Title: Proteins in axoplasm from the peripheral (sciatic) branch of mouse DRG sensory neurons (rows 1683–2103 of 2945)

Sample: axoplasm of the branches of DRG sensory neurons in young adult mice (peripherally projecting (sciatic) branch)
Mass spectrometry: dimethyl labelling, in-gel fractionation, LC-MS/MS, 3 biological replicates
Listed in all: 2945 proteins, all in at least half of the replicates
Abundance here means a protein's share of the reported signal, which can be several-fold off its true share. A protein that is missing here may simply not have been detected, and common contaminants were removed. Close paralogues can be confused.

Bisphosphoglycerate mutase (Bpgm): 22 ppm; Ubiquitin-protein ligase E3A (Ube3a): 22 ppm, found in 2 of 3; Adiponectin (Adipoq): 22 ppm; Peroxisomal biogenesis factor 19 (Pex19): 22 ppm; ADP-sugar pyrophosphatase (Nudt5): 22 ppm; Major prion protein (Prnp): 22 ppm; Ran-binding protein 3 (Ranbp3): 22 ppm, found in 2 of 3; Pterin-4-alpha-carbinolamine dehydratase (Pcbd1): 22 ppm; Ubiquitin-like protein 5 (Ubl5): 22 ppm, found in 2 of 3; Dual specificity mitogen-activated protein kinase kinase 6 (Map2k6): 22 ppm; WASH complex subunit 3 (Washc3): 22 ppm, found in 2 of 3; Eukaryotic translation initiation factor 6 (Eif6): 21 ppm; NmrA-like family domain-containing protein 1 (Nmral1): 21 ppm, found in 2 of 3; Neurofibromin (Nf1): 21 ppm, found in 2 of 3.
Aminoacyl tRNA synthase complex-interacting multifunctional protein 2 (Aimp2): 21 ppm; Neuronal membrane glycoprotein M6-b (Gpm6b): 21 ppm; Large ribosomal subunit protein eL8 (Rpl7a): 21 ppm; Synapsin-2 (Syn2): 21 ppm; 5-oxoprolinase (Oplah): 21 ppm; Hormone-sensitive lipase (Lipe): 21 ppm; Histone-binding protein RBBP4 (Rbbp4): 21 ppm; TBC1 domain family member 15 (Tbc1d15): 21 ppm; ADP-ribosylation factor GTPase-activating protein 2 (Arfgap2): 21 ppm; Coiled-coil domain-containing protein 6 (Ccdc6): 21 ppm, found in 2 of 3; Ubiquitin-like modifier-activating enzyme ATG7 (Atg7): 21 ppm; DnaJ homolog subfamily C member 9 (Dnajc9): 21 ppm; Prefoldin subunit 6 (Pfdn6): 21 ppm; Neuronal membrane glycoprotein M6-a (Gpm6a): 21 ppm.
Signal transducer and activator of transcription 5B (Stat5b/Stat5a): 21 ppm, found in 2 of 3; Oligoribonuclease, mitochondrial (Rexo2): 21 ppm, found in 2 of 3; Protein phosphatase 1E (Ppm1e): 21 ppm; Cilia- and flagella-associated protein 36 (Cfap36): 21 ppm; Riboflavin kinase (Rfk): 21 ppm; Mitochondrial peptide methionine sulfoxide reductase (Msra): 21 ppm; E3 ubiquitin-protein ligase CHIP (Stub1): 21 ppm, found in 2 of 3; Oxysterol-binding protein-related protein 3 (Osbpl3): 21 ppm; Electron transfer flavoprotein subunit beta (Etfb): 21 ppm; ENSMUSP00000020153: 20 ppm; Vacuolar protein sorting-associated protein 33B (Vps33b): 20 ppm, found in 2 of 3; ENSMUSP00000002839: 20 ppm, found in 2 of 3; Protein FAM177A1 (Fam177a1): 20 ppm; Proteolipid protein 2 (Plp2): 20 ppm.
ELKS/Rab6-interacting/CAST family member 1 (Erc1): 20 ppm, found in 2 of 3; Ubiquitin carboxyl-terminal hydrolase MINDY-1 (Mindy1): 20 ppm, found in 2 of 3; Programmed cell death protein 4 (Pdcd4): 20 ppm, found in 2 of 3; Ganglioside-induced differentiation-associated protein 1-like 1 (Gdap1l1): 20 ppm; Rab GTPase-binding effector protein 2 (Rabep2): 20 ppm, found in 2 of 3; RWD domain-containing protein 1 (Rwdd1): 20 ppm; Vitronectin (Vtn): 20 ppm, found in 2 of 3; Dual specificity protein phosphatase 15 (Dusp15): 20 ppm; ENSMUSP00000036257: 20 ppm; Cathelicidin antimicrobial peptide (Camp): 20 ppm; cGMP-dependent protein kinase 1 (Prkg1): 20 ppm, found in 2 of 3; BAG family molecular chaperone regulator 5 (Bag5): 20 ppm; Methionine aminopeptidase 1 (Metap1): 20 ppm; ENSMUSP00000132838: 20 ppm.
ENSMUSP00000133499: 20 ppm; KIF-binding protein (Kifbp): 20 ppm; Ras-related protein Rap-2a (Rap2a): 20 ppm; EF-hand domain-containing protein D1 (Efhd1): 20 ppm; Serine/threonine-protein kinase 10 (Stk10): 19 ppm; Tropomyosin beta chain (Tpm2): 19 ppm, found in 2 of 3; ENSMUSP00000106969: 19 ppm; Solute carrier family 25 member 3 (Slc25a3): 19 ppm, found in 2 of 3; ENSMUSP00000069851: 19 ppm; C-terminal-binding protein 2 (Ctbp2): 19 ppm, found in 2 of 3; Protein-arginine deiminase type-2 (Padi2): 19 ppm; Neuronal calcium sensor 1 (Ncs1): 19 ppm; Deubiquitinase OTUD6B (Otud6b): 19 ppm; Myosin-binding protein H (Mybph): 19 ppm.
SPARC-related modular calcium-binding protein 2 (Smoc2): 19 ppm; Actin-histidine N-methyltransferase (Setd3): 19 ppm; Neuromodulin (Gap43): 19 ppm; Microtubule-associated protein 1 light chain 3 alpha (Map1lc3a): 19 ppm, found in 2 of 3; Serine/threonine-protein kinase Nek1 (Nek1): 19 ppm, found in 2 of 3; Cytochrome c oxidase subunit 4 isoform 1, mitochondrial (Cox4i1): 19 ppm; F-box only protein 6 (Fbxo6): 19 ppm; Complement component C1q receptor (Cd93): 19 ppm, found in 2 of 3; Pre-mRNA-processing-splicing factor 8 (Prpf8): 19 ppm, found in 2 of 3; Small ribosomal subunit protein eS26 (Rps26): 19 ppm, found in 2 of 3; Heat shock 70 kDa protein 14 (Hspa14): 19 ppm; GMP synthase [glutamine-hydrolyzing] (Gmps): 19 ppm, found in 2 of 3; ENSMUSP00000055535: 19 ppm; Large ribosomal subunit protein eL28 (Rpl28): 19 ppm, found in 2 of 3.
CCR4-NOT transcription complex subunit 11 (Cnot11): 19 ppm, found in 2 of 3; Peripheral plasma membrane protein CASK (Cask): 19 ppm; SNARE-associated protein Snapin (Snapin): 19 ppm; 116 kDa U5 small nuclear ribonucleoprotein component (Eftud2): 19 ppm; Myelin expression factor 2 (Myef2): 19 ppm; Protein XRP2 (Rp2): 19 ppm, found in 2 of 3; ENSMUSP00000105783: 19 ppm; Ras-related protein Rab-6B (Rab6b): 18 ppm, found in 2 of 3; Mannose-1-phosphate guanylyltransferase regulatory subunit alpha (Gmppa): 18 ppm; Replication protein A 32 kDa subunit (Rpa2): 18 ppm; PEST proteolytic signal-containing nuclear protein (Pcnp): 18 ppm, found in 2 of 3; DnaJ homolog subfamily C member 7 (Dnajc7): 18 ppm; Cyclic AMP-responsive element-binding protein 1 (Creb1): 18 ppm; Coatomer subunit alpha (Copa): 18 ppm.
COMM domain-containing protein 2 (Commd2): 18 ppm; BolA-like protein 1 (Bola1): 18 ppm; Ubiquitin-conjugating enzyme E2 D1 (Ube2d1): 18 ppm, found in 2 of 3; Choline-phosphate cytidylyltransferase A (Pcyt1a): 18 ppm, found in 2 of 3; Thioredoxin domain-containing protein 5 (Txndc5): 18 ppm; Ras-related protein Rab-4B (Rab4b): 18 ppm; Hydroxyacylglutathione hydrolase-like protein (Haghl): 18 ppm; Glutamate--cysteine ligase catalytic subunit (Gclc): 18 ppm; Huntingtin-interacting protein 1 (Hip1): 18 ppm; Pyruvate dehydrogenase E1 component subunit beta, mitochondrial (Pdhb): 18 ppm; ENSMUSP00000029445: 18 ppm, found in 2 of 3; AP-1 complex subunit sigma-1A (Ap1s1): 18 ppm; U2 small nuclear ribonucleoprotein B'' (Snrpb2): 18 ppm; Cadherin-2 (Cdh2): 18 ppm.
Transportin-3 (Tnpo3): 18 ppm, found in 2 of 3; ENSMUSP00000045955: 18 ppm; Coiled-coil domain-containing protein 43 (Ccdc43): 18 ppm; Plexin-B3 (Plxnb3): 18 ppm; 5'-AMP-activated protein kinase subunit beta-2 (Prkab2): 18 ppm; Cleavage and polyadenylation specificity factor subunit 6 (Cpsf6): 18 ppm; Reticulon-4 (Rtn4): 17 ppm; Peptidyl-prolyl cis-trans isomerase NIMA-interacting 4 (Pin4): 17 ppm; Dehydrogenase/reductase SDR family member 6 (Bdh2): 17 ppm; Protein LZIC (Lzic): 17 ppm; Chronophin (Pdxp): 17 ppm; Angiopoietin-related protein 7 (Angptl7): 17 ppm, found in 2 of 3; Serine/threonine-protein phosphatase CPPED1 (Cpped1): 17 ppm; Ran GTPase-activating protein 1 (Rangap1): 17 ppm.
Epsin-2 (Epn2): 17 ppm; Large ribosomal subunit protein uL15 (Rpl27a): 17 ppm; Phosphatidylinositol 5-phosphate 4-kinase type-2 beta (Pip4k2b): 17 ppm; Charged multivesicular body protein 1a (Chmp1a): 17 ppm, found in 2 of 3; Phosphatidylinositol 3,4,5-trisphosphate 3-phosphatase and dual-specificity protein phosphatase PTEN (Pten): 17 ppm, found in 2 of 3; Ras-related protein Ral-B (Ralb): 17 ppm; ADP-ribose pyrophosphatase, mitochondrial (Nudt9): 17 ppm; Dual specificity calcium/calmodulin-dependent 3',5'-cyclic nucleotide phosphodiesterase 1C (Pde1c): 17 ppm, found in 2 of 3; Protein tyrosine phosphatase type IVA 2 (Ptp4a2): 17 ppm; WD repeat and FYVE domain-containing protein 1 (Wdfy1): 17 ppm, found in 2 of 3; Glycogen phosphorylase, liver form (Pygl): 17 ppm; Glutathione peroxidase 3 (Gpx3): 17 ppm; Syndetin (Vps50): 17 ppm; Splicing factor 3B subunit 3 (Sf3b3): 17 ppm.
Estradiol 17-beta-dehydrogenase 11 (Hsd17b11): 17 ppm; ENSMUSP00000027502: 17 ppm; Protein NDRG4 (Ndrg4): 17 ppm; Proteasomal ubiquitin receptor ADRM1 (Adrm1): 17 ppm; ENSMUSP00000031637: 17 ppm; Zinc finger C2HC domain-containing protein 1A (Zc2hc1a): 17 ppm; ENSMUSP00000021913: 17 ppm, found in 2 of 3; Lysosome-associated membrane glycoprotein 1 (Lamp1): 17 ppm; ENSMUSP00000107469: 17 ppm, found in 2 of 3; Integrin alpha-V (Itgav): 16 ppm, found in 2 of 3; Activated RNA polymerase II transcriptional coactivator p15 (Sub1): 16 ppm; Armadillo-like helical domain-containing protein 3 (Armh3): 16 ppm; ENSMUSP00000033842: 16 ppm; ENSMUSP00000104883: 16 ppm, found in 2 of 3.
ENSMUSP00000036093: 16 ppm, found in 2 of 3; Ubiquitin-conjugating enzyme E2 R2 (Ube2r2): 16 ppm; CKLF-like MARVEL transmembrane domain-containing protein 5 (Cmtm5): 16 ppm; Small ribosomal subunit protein uS14 (Rps29): 16 ppm; Mothers against decapentaplegic homolog 2 (Smad2): 16 ppm; Large ribosomal subunit protein uL13 (Rpl13a): 16 ppm; ENSMUSP00000026506: 16 ppm, found in 2 of 3; Long-chain-fatty-acid--CoA ligase ACSBG1 (Acsbg1): 16 ppm, found in 2 of 3; Syntaxin-12 (Stx12): 16 ppm; NADPH--cytochrome P450 reductase (Por): 16 ppm; Coiled-coil domain-containing protein 25 (Ccdc25): 16 ppm; KH domain-containing, RNA-binding, signal transduction-associated protein 1 (Khdrbs1): 16 ppm; Inactive phospholipase C-like protein 1 (Plcl1): 16 ppm; Zinc finger protein 706 (Znf706): 16 ppm.
D-ribitol-5-phosphate cytidylyltransferase (Crppa): 16 ppm, found in 2 of 3; Serine/threonine-protein kinase 3 (Stk3): 16 ppm; Spindlin-1 (Spin1): 16 ppm; Large proline-rich protein BAG6 (Bag6): 16 ppm, found in 2 of 3; BAG family molecular chaperone regulator 1 (Bag1): 16 ppm; Casein kinase II subunit alpha' (Csnk2a2): 16 ppm; Hsp90 co-chaperone Cdc37-like 1 (Cdc37l1): 16 ppm, found in 2 of 3; Ras-related protein Rap-1A (Rap1a): 16 ppm; Protein BUD31 homolog (Bud31): 16 ppm; Transcription factor p65 (Rela): 16 ppm, found in 2 of 3; 1-phosphatidylinositol 4,5-bisphosphate phosphodiesterase delta-1 (Plcd1): 16 ppm; Coatomer subunit gamma-2 (Copg2): 16 ppm; Uridine 5'-monophosphate synthase (Umps): 16 ppm; ENSMUSP00000029303: 16 ppm.
ATP-dependent RNA helicase DDX3X (Ddx3x/D1Pas1): 16 ppm; Ceramide transfer protein (Cert1): 16 ppm, found in 2 of 3; Lipopolysaccharide-binding protein (Lbp): 16 ppm; Serine/threonine-protein kinase DCLK2 (Dclk2): 16 ppm; Glycerophosphocholine phosphodiesterase GPCPD1 (Gpcpd1): 16 ppm, found in 2 of 3; Gamma-aminobutyric acid receptor-associated protein-like 1 (Gabarapl1): 16 ppm; Rho guanine nucleotide exchange factor 16 (Arhgef16): 16 ppm, found in 2 of 3; ENSMUSP00000026607: 16 ppm, found in 2 of 3; ENSMUSP00000105922: 16 ppm, found in 2 of 3; ENSMUSP00000119221: 15 ppm; ADP-ribosylation factor-like protein 8B (Arl8b): 15 ppm; Heat shock protein beta-6 (Hspb6): 15 ppm; Filamin-C (Flnc): 15 ppm, found in 2 of 3; Ubiquitin carboxyl-terminal hydrolase MINDY-2 (Mindy2): 15 ppm.
ENSMUSP00000081953: 15 ppm; AMP deaminase 2 (Ampd2): 15 ppm; Protein Njmu-R1 (Q9CYI0): 15 ppm; BRISC and BRCA1-A complex member 2 (Babam2): 15 ppm, found in 2 of 3; Protein kinase C epsilon type (Prkce): 15 ppm; Cell adhesion molecule 1 (Cadm1): 15 ppm; Regulator of G-protein signaling 6 (Rgs6): 15 ppm; Palmitoyl-protein thioesterase 1 (Ppt1): 15 ppm; WD repeat-containing protein 37 (Wdr37): 15 ppm, found in 2 of 3; Collagen alpha-2(VI) chain (Col6a2): 15 ppm, found in 2 of 3; Ras-related protein Rab-22A (Rab22a/Rab31): 15 ppm; Protein FAM98B (Fam98b): 15 ppm, found in 2 of 3; Migration and invasion enhancer 1 (Mien1): 15 ppm; Delta(3,5)-Delta(2,4)-dienoyl-CoA isomerase, mitochondrial (Ech1): 15 ppm.
U6 snRNA-associated Sm-like protein LSm6 (Lsm6): 15 ppm; F-box/LRR-repeat protein 15 (Fbxl15): 15 ppm; Protein pelota homolog (Pelo): 15 ppm; Ras-related protein R-Ras2 (Rras2): 15 ppm, found in 2 of 3; Beta-adrenergic receptor kinase 1 (Grk2): 15 ppm, found in 2 of 3; ENSMUSP00000133144: 15 ppm; DEP domain-containing mTOR-interacting protein (Deptor): 15 ppm; P2X purinoceptor 7 (P2rx7): 15 ppm; Opioid growth factor receptor (Ogfr): 15 ppm; Superoxide dismutase [Mn], mitochondrial (Sod2): 15 ppm; Heterogeneous nuclear ribonucleoprotein A3 (Hnrnpa3): 15 ppm, found in 2 of 3; Guanine nucleotide-binding protein G(I)/G(S)/G(O) subunit gamma-5 (Gng5): 15 ppm, found in 2 of 3; ENSMUSP00000025354: 15 ppm; ENSMUSP00000125155: 15 ppm.
UDP-glucose 6-dehydrogenase (Ugdh): 15 ppm, found in 2 of 3; Atlastin-1 (Atl1): 15 ppm; ADP-ribosylation factor 3 (Arf3/Arf1): 15 ppm, found in 2 of 3; GTP-binding protein Rheb (Rheb): 15 ppm; Peroxisomal carnitine O-octanoyltransferase (Crot): 15 ppm, found in 2 of 3; Pyridoxine-5'-phosphate oxidase (Pnpo): 15 ppm; Ras-related GTP-binding protein C (Rragc): 15 ppm; Protein rogdi homolog (Rogdi): 15 ppm; Casein kinase II subunit beta (Csnk2b): 15 ppm, found in 2 of 3; Protein phosphatase 3 catalytic subunit alpha (Ppp3ca): 14 ppm; DnaJ homolog subfamily B member 2 (Dnajb2): 14 ppm, found in 2 of 3; Dipeptidyl peptidase 8 (Dpp8): 14 ppm, found in 2 of 3; ENSMUSP00000105173: 14 ppm; ENSMUSP00000070334: 14 ppm.
Ribulose-phosphate 3-epimerase (Rpe): 14 ppm; NAD-capped RNA hydrolase NUDT12 (Nudt12): 14 ppm, found in 2 of 3; Caspase-6 (Casp6): 14 ppm; Protein Hikeshi (Hikeshi): 14 ppm; ENSMUSP00000101185: 14 ppm, found in 2 of 3; Glutamine--fructose-6-phosphate aminotransferase [isomerizing] 1 (Gfpt1): 14 ppm, found in 2 of 3; N-alpha-acetyltransferase 25, NatB auxiliary subunit (Naa25): 14 ppm; ATP-dependent RNA helicase DDX19A (Ddx19a): 14 ppm; Methenyltetrahydrofolate synthase domain-containing protein (Mthfsd): 14 ppm; PTB domain-containing engulfment adapter protein 1 (Gulp1): 14 ppm; ENSMUSP00000008131: 14 ppm; Protein Noxp20 (Fam114a1): 14 ppm; WD repeat-containing protein 82 (Wdr82): 14 ppm; Ubiquitin-like protein 3 (Ubl3): 14 ppm.
Calcium/calmodulin-dependent protein kinase kinase 1 (Camkk1): 14 ppm; Myosin-14 (Myh14): 14 ppm, found in 2 of 3; Metalloreductase STEAP4 (Steap4): 14 ppm, found in 2 of 3; Fucose mutarotase (Fuom): 14 ppm; Signal transducer and transcription activator 6 (Stat6): 14 ppm; Trafficking protein particle complex subunit 4 (Trappc4): 14 ppm; Signal recognition particle subunit SRP68 (Srp68): 14 ppm, found in 2 of 3; Protein FAM114A2 (Fam114a2): 14 ppm, found in 2 of 3; Eukaryotic translation initiation factor 3 subunit C (Eif3c): 14 ppm, found in 2 of 3; ENSMUSP00000135700: 14 ppm, found in 2 of 3; Protein phosphatase 1B (Ppm1b): 14 ppm, found in 2 of 3; Dipeptidyl peptidase 9 (Dpp9): 14 ppm, found in 2 of 3; Glia-derived nexin (Serpine2): 14 ppm; ENSMUSP00000039114: 13 ppm, found in 2 of 3.
Interferon regulatory factor 3 (Irf3): 13 ppm; Stathmin-3 (Stmn3): 13 ppm, found in 2 of 3; Chromobox protein homolog 1 (Cbx1): 13 ppm, found in 2 of 3; Serine/threonine-protein phosphatase 2A 56 kDa regulatory subunit alpha isoform (Ppp2r5a): 13 ppm, found in 2 of 3; RNA-binding protein Ro60 (RO60): 13 ppm, found in 2 of 3; Heme oxygenase 1 (Hmox1): 13 ppm; Glutathione S-transferase theta-2 (Gstt2): 13 ppm; Biogenesis of lysosome-related organelles complex 1 subunit 1 (Bloc1s1): 13 ppm; ENSMUSP00000026289: 13 ppm; Fetuin-B (Fetub): 13 ppm, found in 2 of 3; Nucleolysin TIAR (Tial1): 13 ppm; Coiled-coil domain-containing protein 50 (Ccdc50): 13 ppm, found in 2 of 3; Ras-related protein M-Ras (Mras): 13 ppm; ENSMUSP00000102602: 13 ppm, found in 2 of 3.
Plasmolipin (Pllp): 13 ppm; Muscular LMNA-interacting protein (Mlip): 13 ppm, found in 2 of 3; Ras-related protein Rab-6A (Rab6a): 13 ppm, found in 2 of 3; Dermatopontin (Dpt): 13 ppm; mRNA export factor (Rae1): 13 ppm; ATP-binding cassette sub-family A member 9 (Abca9): 13 ppm; Macrophage mannose receptor 1 (Mrc1): 13 ppm, found in 2 of 3; Nuclear ubiquitous casein and cyclin-dependent kinase substrate 1 (Nucks1): 13 ppm, found in 2 of 3; Zinc finger CCCH domain-containing protein 15 (Zc3h15): 13 ppm; Coiled-coil domain-containing protein 91 (Ccdc91): 13 ppm, found in 2 of 3; Epidermal growth factor receptor substrate 15 (Eps15): 13 ppm; Host cell factor 1 (Hcfc1): 13 ppm; ENSMUSP00000044903: 13 ppm; Kinesin-like protein KIF2A (Kif2a): 13 ppm, found in 2 of 3.
E3 ubiquitin-protein ligase RNF114 (Rnf114): 13 ppm, found in 2 of 3; Enhancer of rudimentary homolog (Erh): 13 ppm; Glutamate dehydrogenase 1, mitochondrial (Glud1): 13 ppm; Protein FAM234A (Fam234a): 13 ppm, found in 2 of 3; ENSMUSP00000023590: 13 ppm, found in 2 of 3; ADP-ribose glycohydrolase OARD1 (Oard1): 13 ppm; CYFIP-related Rac1 interactor A (Cyria): 13 ppm; Guanine nucleotide-binding protein G(I)/G(S)/G(O) subunit gamma-12 (Gng12): 13 ppm, found in 2 of 3; ADP-ribosylation factor-like protein 1 (Arl1): 12 ppm; Desmin (Des): 12 ppm, found in 2 of 3; Trafficking protein particle complex subunit 6B (Trappc6b): 12 ppm; Chondroadherin-like protein (Chadl): 12 ppm; Tripartite motif-containing protein 3 (Trim3): 12 ppm, found in 2 of 3; ENSMUSP00000114028: 12 ppm.
Small ribosomal subunit protein eS21 (Rps21): 12 ppm, found in 2 of 3; Proteasome subunit beta type-10 (Psmb10): 12 ppm; Amidophosphoribosyltransferase (Ppat): 12 ppm; ENSMUSP00000105416: 12 ppm; Fibroblast growth factor 12 (Fgf12): 12 ppm, found in 2 of 3; RalA-binding protein 1 (Ralbp1): 12 ppm, found in 2 of 3; Large ribosomal subunit protein eL32 (Rpl32): 12 ppm; ENSMUSP00000099788: 12 ppm, found in 2 of 3; BLOC-1-related complex subunit 5 (Borcs5): 12 ppm, found in 2 of 3; ADP-ribose glycohydrolase MACROD2 (Macrod2): 12 ppm, found in 2 of 3; Rho GTPase-activating protein 44 (Arhgap44): 12 ppm, found in 2 of 3; Signal recognition particle subunit SRP54 (Srp54): 12 ppm; Polyadenylate-binding protein-interacting protein 1 (Paip1): 12 ppm, found in 2 of 3; Guanine nucleotide-binding protein subunit beta-5 (Gnb5): 12 ppm.
Disks large-associated protein 4 (Dlgap4): 12 ppm, found in 2 of 3; Creatine kinase U-type, mitochondrial (Ckmt1): 12 ppm; Cathepsin B (Ctsb): 12 ppm; Sorting nexin-17 (Snx17): 12 ppm, found in 2 of 3; Histone-binding protein RBBP7 (Rbbp7): 12 ppm, found in 2 of 3; High mobility group nucleosome-binding domain-containing protein 5 (Hmgn5): 12 ppm, found in 2 of 3; Tripartite motif-containing protein 16 (Trim16): 12 ppm, found in 2 of 3; 3-mercaptopyruvate sulfurtransferase (Mpst): 12 ppm; Axin interactor, dorsalization-associated protein (Aida): 12 ppm; Serine/arginine-rich splicing factor 9 (Srsf9): 12 ppm; EPM2A-interacting protein 1 (Epm2aip1): 12 ppm, found in 2 of 3; Cullin-4B (Cul4b): 12 ppm, found in 2 of 3; Coiled-coil domain-containing protein 92 (Ccdc92): 12 ppm; GTP:AMP phosphotransferase AK3, mitochondrial (Ak3): 12 ppm.
Complement C1q subcomponent subunit A (C1qa): 12 ppm; Dihydrolipoyllysine-residue succinyltransferase component of 2-oxoglutarate dehydrogenase complex, mitochondrial (Dlst): 12 ppm; Protein FAM151B (Fam151b): 12 ppm, found in 2 of 3; Nuclear factor NF-kappa-B p105 subunit (Nfkb1): 12 ppm, found in 2 of 3; Purkinje cell protein 4-like protein 1 (Pcp4l1): 12 ppm, found in 2 of 3; Ankyrin repeat and SAM domain-containing protein 1A (Anks1a): 12 ppm; Tether containing UBX domain for GLUT4 (Aspscr1): 12 ppm; Matrin-3 (Matr3): 12 ppm, found in 2 of 3; Neutral alpha-glucosidase AB (Ganab): 12 ppm; Trafficking protein particle complex subunit 5 (Trappc5): 11 ppm; Membrane-associated progesterone receptor component 1 (Pgrmc1): 11 ppm; Eukaryotic translation initiation factor 1b (Eif1b): 11 ppm, found in 2 of 3; Phosphatidylinositol-3,5-bisphosphate 3-phosphatase MTMR6 (Mtmr6): 11 ppm; LIM domain and actin-binding protein 1 (Lima1): 11 ppm.
Syntaxin-4 (Stx4): 11 ppm; CGG triplet repeat-binding protein 1 (Cggbp1): 11 ppm; BRCA1-associated protein (Brap): 11 ppm; ENSMUSP00000060930: 11 ppm; RNA-binding protein EWS (Ewsr1): 11 ppm, found in 2 of 3; Peptidyl-prolyl cis-trans isomerase FKBP2 (Fkbp2): 11 ppm; Translation initiation factor eIF2B subunit beta (Eif2b2): 11 ppm; Importin subunit alpha-5 (Kpna1): 11 ppm, found in 2 of 3; Catenin alpha-3 (Ctnna3): 11 ppm; WD repeat domain phosphoinositide-interacting protein 3 (Wdr45b): 11 ppm; Regulator of cell cycle RGCC (Rgcc): 11 ppm; Ubiquitin carboxyl-terminal hydrolase 8 (Usp8): 11 ppm, found in 2 of 3; Junctional adhesion molecule A (F11r): 11 ppm; RAC-beta serine/threonine-protein kinase (Akt2): 11 ppm.
Cytoskeleton-associated protein 4 (Ckap4): 11 ppm, found in 2 of 3; Dipeptidyl peptidase 4 (Dpp4): 11 ppm, found in 2 of 3; Golgi apparatus protein 1 (Glg1): 11 ppm; Autophagy protein 5 (Atg5): 11 ppm; PDZ and LIM domain protein 1 (Pdlim1): 11 ppm, found in 2 of 3; Golgi phosphoprotein 3 (Golph3): 11 ppm; Dr1-associated corepressor (Drap1): 11 ppm; SEC14-like protein 2 (Sec14l2): 11 ppm; LIM domain-binding protein 3 (Ldb3): 11 ppm; Thiamine-triphosphatase (Thtpa): 11 ppm, found in 2 of 3; Peptide-N(4)-(N-acetyl-beta-glucosaminyl)asparagine amidase (Ngly1): 11 ppm; Guanine nucleotide-binding protein G(I)/G(S)/G(O) subunit gamma-2 (Gng2): 11 ppm; DmX-like protein 2 (Dmxl2): 11 ppm, found in 2 of 3; Ras-related protein R-Ras (Rras): 11 ppm.
Serine/threonine-protein kinase 38 (Stk38): 11 ppm, found in 2 of 3; COP9 signalosome complex subunit 7b (Cops7b): 11 ppm; SLIT-ROBO Rho GTPase-activating protein 2 (Srgap2): 11 ppm, found in 2 of 3; 7-methylguanosine phosphate-specific 5'-nucleotidase (Nt5c3b): 11 ppm; Transmembrane emp24 domain-containing protein 10 (Tmed10): 11 ppm; Synaptosomal-associated protein 47 (Snap47): 11 ppm, found in 2 of 3; Afamin (Afm): 11 ppm, found in 2 of 3; Peptidyl-prolyl cis-trans isomerase C (Ppic): 11 ppm; Glucosidase 2 subunit beta (Prkcsh): 11 ppm, found in 2 of 3; Aldose reductase-related protein 2 (Akr1b8): 11 ppm, found in 2 of 3; Large ribosomal subunit protein eL36 (Rpl36): 11 ppm; Isocitrate dehydrogenase [NAD] subunit alpha, mitochondrial (Idh3a): 11 ppm; Focal adhesion kinase 1 (Ptk2): 11 ppm; Inorganic pyrophosphatase 2, mitochondrial (Ppa2): 11 ppm.
Single-pass membrane and coiled-coil domain-containing protein 3 (Smco3): 11 ppm, found in 2 of 3; Tyrosine-protein kinase Yes (Yes1): 11 ppm, found in 2 of 3; Rabankyrin-5 (Ankfy1): 11 ppm; Sulfhydryl oxidase 1 (Qsox1): 11 ppm, found in 2 of 3; ENSMUSP00000108320: 10 ppm, found in 2 of 3; Arf-GAP domain and FG repeat-containing protein 2 (Agfg2): 10 ppm, found in 2 of 3; U6 snRNA-associated Sm-like protein LSm7 (Lsm7): 10 ppm; Serine racemase (Srr): 10 ppm; G-protein-signaling modulator 1 (Gpsm1): 10 ppm, found in 2 of 3; Regulator of G-protein signaling 10 (Rgs10): 10 ppm; Ubiquitin-protein ligase E3C (Ube3c): 10 ppm, found in 2 of 3; RNA binding motif protein, X-linked-like-1 (Rbmxl1): 10 ppm; Non-selective voltage-gated ion channel VDAC2 (Vdac2): 10 ppm; RNA-binding protein 8A (Rbm8a): 10 ppm, found in 2 of 3.
Arginyl-tRNA--protein transferase 1 (Ate1): 10 ppm; Transforming growth factor beta-1-induced transcript 1 protein (Tgfb1i1): 10 ppm, found in 2 of 3; Eukaryotic translation elongation factor 1 epsilon-1 (Eef1e1): 10 ppm; DENN domain-containing protein 10 (Dennd10): 10 ppm; Cytosolic 5'-nucleotidase 3A (Nt5c3a): 10 ppm; Ubiquitin-like FUBI-ribosomal protein eS30 fusion protein (Fau): 10 ppm, found in 2 of 3; Myotubularin (Mtm1): 10 ppm, found in 2 of 3; Nucleoside diphosphate kinase 3 (Nme3): 10 ppm; Laminin subunit alpha-1 (Lama1): 10 ppm; Probable cytosolic iron-sulfur protein assembly protein CIAO1 (Ciao1): 10 ppm; Tumor protein D54 (Tpd52l2): 10 ppm, found in 2 of 3; ENSMUSP00000132506: 10 ppm; Thialysine N-epsilon-acetyltransferase (Sat2): 9.9 ppm, found in 2 of 3; Nucleoprotein TPR (Tpr): 9.9 ppm.
Serine/threonine-protein phosphatase 4 catalytic subunit (Ppp4c): 9.9 ppm.